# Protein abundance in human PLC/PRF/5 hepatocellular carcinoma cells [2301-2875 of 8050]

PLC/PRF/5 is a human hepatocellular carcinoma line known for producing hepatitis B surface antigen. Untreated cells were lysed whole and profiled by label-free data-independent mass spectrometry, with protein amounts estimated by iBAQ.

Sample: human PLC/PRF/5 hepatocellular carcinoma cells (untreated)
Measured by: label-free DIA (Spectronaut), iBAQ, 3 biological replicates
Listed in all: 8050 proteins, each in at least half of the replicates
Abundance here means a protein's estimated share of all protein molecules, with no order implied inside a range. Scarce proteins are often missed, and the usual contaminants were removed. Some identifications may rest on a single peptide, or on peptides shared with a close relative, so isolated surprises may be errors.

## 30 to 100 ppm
ABI1
ABRAXAS2
ACSS2
AGTRAP
ATP6V1D
BCKDHA
CBFB
CHMP3
CIAO1
COMMD2
COPG2
CPT2
DHFR
DPYSL5
ELAC2
GADD45GIP1
GBP2
GOLPH3
IGF2R
IPO4
KIN
KLC2
NAA20
NAA25
NACAD
NDUFA3
NDUFB11
NDUFB8
NDUFS7
NLN
NXF1
PAF1
PICALM
PITRM1
PPP1R8
PRPS1
PTP4A1
PURA
RBM42
RNASEH2C
SELENOI
SMARCC1
TESC
TMEM263
UBXN4
VIL1
WDR5

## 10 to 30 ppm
AAMP
AATF
ABHD10
ABHD11
ABHD16A
ABHD3
ABI2
ABT1
ACAD9
ACOX3
ACSL5
ACSS3
ACTL6A
ADPGK
AGK
AHNAK2
AKAP12
AKAP17A
ALG2
AMDHD2
ANKRD40
AP1S2
AP3D1
APLP2
APOOL
ARFIP1
ARHGEF1
ARL6IP1
ARL6IP4
ARMCX3
ASF1B
ASPSCR1
ATG5
ATP5IF1
ATP5PF
ATP6AP1
ATP6AP2
ATP6V0A1
ATP6V0C
ATP6V1C1
ATP6V1F
ATP6V1H
ATXN2
AURKA
B4GALT1
BAG3
BCAS1
BCAS2
BLOC1S1
C6orf132
CANT1
CARM1
CARS2
CASP3
CAVIN1
CBX1
CCDC12
CCDC86
CCDC9
CD2BP2
CD46
CD63
CDC16
CDC27
CDC34
CDC42EP1
CDH1
CDK4
CEBPZ
CEMIP2
CEPT1
CFAP20
CHCHD1
CHD4
CHMP1B
CHMP4C
CHTF18
CIAO2A
CIAO2B
CLTB
CMC2
CMTR1
CNOT1
CNOT3
COG7
COX5A
CPSF3
CRAT
CREG1
CRH
CRIPT
CRYZL1
CST3
CSTF1
CSTF2
CSTF3
CUL2
CUL3
CUTA
CWF19L1
CYB5A
DCAF13
DCK
DCTN4
DCTN6
DDX10
DDX24
DDX52
DERL2
DHODH
DHRS1
DHRS7
DHX16
DHX8
DIMT1
DIP2B
DNMT1
DOCK9
DPP9
DYNLRB1
EDC4
EEF1AKMT4
EFCAB13
EGLN1
EIF2B2
EIF2B3
EIF2B5
EIF4E2
EIF5A2
EIPR1
ELOF1
ELOVL5
ELP1
ELP3
EMC3
EMC4
EMC6
ENOSF1
EPHX2
EPN1
ERG28
ERLEC1
ERMP1
ETFDH
EXOC3
EXOSC1
EXOSC10
EXOSC2
FADD
FADS1
FAR1
FBLIM1
FBXO2
FERMT2
FLII
FLNB
FLOT1
FLVCR1
FLYWCH2
FN3K
FN3KRP
FNBP1L
FNTA
FSCN1
FXR1
FXR2
GALK2
GALNT4
GALNT7
GALT
GAPVD1
GBF1
GCDH
GEMIN8
GGT1
GHDC
GIGYF2
GLB1
GLRX5
GLUL
GM2A
GMNN
GNA11
GNAI1
GNAI2
GNG5
GOLGA2
GOLGA5
GOLGA7
GPAA1
GPAT3
GPRC5C
GRN
GSDMD
GSPT2
GSTZ1
GUK1
GYS1
H1-10
HABP2
HAGH
HAX1
HDAC2
HEATR3
HEBP2
HEMK2
HGH1
HLA-B
HMGCL
HMGCS2
HSD17B7
IFI35
IFITM3
IFT27
INF2
INPP1
ISCU
ITGA5
JUP
KIAA1143
KIFBP
KLC1
KLC4
KPNA1
KPNA6
LAGE3
LAMB1
LAMC1
LAMTOR2
LAMTOR3
LAMTOR4
LAS1L
LCLAT1
LCMT1
LEO1
LGMN
LHPP
LIN7A
LLGL2
LMAN2L
LMO7
LYPLAL1
MAK16
MAN2B1
MAPK14
MAPK3
MCCC1
MCMBP
MCU
METAP2
METTL14
METTL3
MGAT2
MICOS10
MLF2
MMGT1
MOB4
MOCS2
MOV10
MPHOSPH10
MRPL1
MRPL21
MRPL22
MRPL27
MRPL3
MRPL34
MRPL44
MRPL48
MRPL55
MRPS10
MRPS14
MRPS26
MSTO1
MTA2
MTCH1
MTIF2
MTX1
MYOF
NADK2
NBN
NCAPH
NCBP1
NCK1
NDRG1
NDUFA11
NDUFA7
NDUFB7
NDUFS4
NECAP1
NECAP2
NECTIN2
NELFA
NENF
NFU1
NFYA
NGDN
NIBAN2
NIPSNAP3A
NME7
NMI
NOB1
NOC3L
NOC4L
NOL10
NOP14
NOSIP
NPTN
NRDC
NRM
NSRP1
NUBP2
NUDT1
NUMA1
NUP107
NUP133
NUP153
NUP155
NUP214
NUP62
NUP88
NUP98
NXN
OARD1
OGFR
OGT
OPA3
ORC4
OVCA2
OXA1L
PAK4
PAXBP1
PBDC1
PBXIP1
PCM1
PCYT1A
PCYT1B
PDK3
PDLIM7
PEG10
PFDN1
PGPEP1
PI4K2A
PIAS4
PIP4K2A
PITHD1
PKN2
PLD1
PLEKHA5
PLIN2
PLLP
PLPP3
PLRG1
PNKP
POF1B
POLD1
POLDIP3
POLR1D
POLR1E
POLR2C
POLR2G
POLR2K
PPIG
PPIL3
PPM1A
PPP2R5C
PPP6R3
PRIM2
PRKAA1
PRKAB1
PRKAG1
PRKCI
PRUNE1
PSIP1
PTBP2
PTGES2
PTPN2
PUM3
PURB
QTRT1
RAB11FIP1
RAB22A
RAB29
RAB34
RAB3GAP1
RAB43
RAB4A
RABGGTA
RABGGTB
RABL3
RAD18
RAD21
RANBP2
RAVER1
RBM22
RBM26
RBM34
RBM4
RFK
RGPD8
RHOF
RIC8A
RMDN3
RNASEH2A
ROCK2
RPAP3
RPE
RPLP0P6
RPP25L
RPP30
RPP38
RPRD1A
RRM1
RRP1
RRP15
RTF1
RTKN
RTN3
RTN4IP1
RUNX2
S100A14
SAP30BP
SART1
SCAMP4
SCARB2
SCPEP1
SCYL2
SDC4
SDF4
SDS
SEC16A
SEH1L
SEL1L
SENP3
SERF2
SETD3
SGPL1
SHMT1
SLC17A5
SLC25A20
SLC2A1
SLC39A7
SLC4A2
SLTM
SMAD2
SMAP
SMARCA1
SMARCB1
SMARCE1
SMC4
SMCHD1
SMN1
SMYD5
SNAP29
SNX27
SPAG7
SPINT2
SPIRE1
SPTLC1
SRA1
SREK1
SRPK1
SRPK2
SRRM1
SRXN1
STAMBP
STRN
STX5
STXBP1
STXBP2
STXBP3
TARS2
TARS3
TBL3
TCEAL4
TFB1M
TGFBI
THOC1
THOC3
TIMM10
TIMM17B
TJP1
TJP2
TK1
TM9SF3
TMBIM6
TMEM11
TMEM115
TMEM41A
TMEM70
TMEM97
TMX3
TNFAIP2
TOMM6
TRIM26
TRMT6
TRUB1
TUBB3
UAP1L1
UBA5
UBE2G1
UBE2O
UBE3A
UBQLN1
UBR4
UTP11
UTP15
UTRN
VMA21
VPS4A
WDR18
WDR36
WDR43
WDR46
WDR55
XPO5
XPOT
YAP1
YBEY
YIPF4
YIPF6
YME1L1
YTHDF2
ZC3H14
ZFAND6
ZFPL1
ZNF326
ZNF593
ZW10